== PG 16:0_20:4 ==

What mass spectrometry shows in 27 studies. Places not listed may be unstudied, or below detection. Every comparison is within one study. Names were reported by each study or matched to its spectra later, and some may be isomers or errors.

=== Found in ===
* liver (Mus musculus): 4 studies
* left ventricle (Homo sapiens): 2 studies
* brain (Mus musculus): 2 studies
* basal ganglia (Mus musculus): 2 studies
* cerebellum (Mus musculus): 2 studies
* cerebral cortex (Mus musculus): 2 studies
* hippocampus (Mus musculus): 2 studies
* hypothalamus (Mus musculus): 2 studies
* medulla (Mus musculus): 2 studies
* midbrain (Mus musculus): 2 studies
* olfactory bulb (Mus musculus): 2 studies
* pons (Mus musculus): 2 studies
* thalamus (Mus musculus): 2 studies
* 1771 cells (Canis lupus familiaris): 1 study
* Abram cells (Canis lupus familiaris): 1 study
* C2 cells (Canis lupus familiaris): 1 study
* CML6M cells (Canis lupus familiaris): 1 study
* CMT12 cells (Canis lupus familiaris): 1 study
* CMT27 cells (Canis lupus familiaris): 1 study
* D17 cells (Canis lupus familiaris): 1 study
* DH82 cells (Canis lupus familiaris): 1 study
* Den-HSA cells (Canis lupus familiaris): 1 study
* Gracie cells (Canis lupus familiaris): 1 study
* HMPOS cells (Canis lupus familiaris): 1 study
* Moresco cells (Canis lupus familiaris): 1 study
* Nike cells (Canis lupus familiaris): 1 study
* OS24 cells (Canis lupus familiaris): 1 study
* OSA8 cells (Canis lupus familiaris): 1 study
* PARKS cells (Canis lupus familiaris): 1 study
* Tyler1 cells (Canis lupus familiaris): 1 study
* tongue (Homo sapiens): 1 study
* subcutaneous adipose tissue (Homo sapiens): 1 study
* visceral adipose tissue (Homo sapiens): 1 study
* hippocampus (Homo sapiens): 1 study
* MIA PaCa-2 cells (Homo sapiens): 1 study
* HAP1 cells (Homo sapiens): 1 study
* RCC4 cells (Homo sapiens): 1 study
* brain (Mesocricetus auratus): 1 study
* adrenal gland (Mus musculus): 1 study
* eye (Mus musculus): 1 study
* kidney (Mus musculus): 1 study
* skeletal muscle (Mus musculus): 1 study
* small intestine (Mus musculus): 1 study
* retina (Mus musculus): 1 study
* lung airways (Mus musculus): 1 study
* lung (Mus musculus): 1 study
* lung (Mus musculus with Mycobacterium tuberculosis): 1 study
* heart (Mus musculus): 1 study
* liver tumor (Mus musculus): 1 study
* bone marrow-derived macrophages (Mus musculus): 1 study
* cortex (Mus musculus): 1 study
* cultured cells (Mycoplasma mycoides): 1 study
* heart (Rattus norvegicus): 1 study
* lung (Rattus norvegicus): 1 study
* optic tectum (Xenopus laevis): 1 study

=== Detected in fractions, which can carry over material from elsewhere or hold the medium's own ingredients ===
* heart, mitochondria (Mus musculus): 1 study

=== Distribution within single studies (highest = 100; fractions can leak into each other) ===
* Mus musculus: cerebral cortex 100, basal ganglia 72, olfactory bulb 67, hippocampus 63, down to cerebellum 38

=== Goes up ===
* 12 weeks after Mycobacterium tuberculosis infection vs uninfected [lung of adult female BALB/c mice]: 1.7-fold (n=5)
* house dust mite sensitization vs saline, filtered air [microdissected lung airways of adult male BALB/c mice]: 1.8-fold (n=8)
* APP knock-in vs no APP knock-in, wild-type Gpr34, 8 months old [FACS-sorted microglia from brains of mice]: 1.5-fold (n=10)

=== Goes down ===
* Fads2 knockout vs wild type [adrenal gland of 8-10 week old male C57BL/6J mice]: 3.2-fold (n=3)
* Fads2 knockout vs wild type [eye of 8-10 week old male C57BL/6J mice]: 2.4-fold (n=3)
* Fads2 knockout vs wild type [kidney of 8-10 week old male C57BL/6J mice]: 2.7-fold (n=3)
* chronic 10% CCl4 vs olive oil control [liver of adult male mice]: 1.9-fold (n=6)
* Fads2 knockout vs wild type [skeletal muscle of 8-10 week old male C57BL/6J mice]: 2.3-fold (n=3)
* Fads2 knockout vs wild type [small intestine of 8-10 week old male C57BL/6J mice]: 4.8-fold (n=3)

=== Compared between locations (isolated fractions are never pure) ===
* cerebellum vs cerebral cortex, both 16 weeks old [Mus musculus]: 2.8-fold lower (n=16)
* cerebellum vs cerebral cortex [brain regions of 92-week-old wild-type C57BL/6N mice]: 2.6-fold lower (n=16)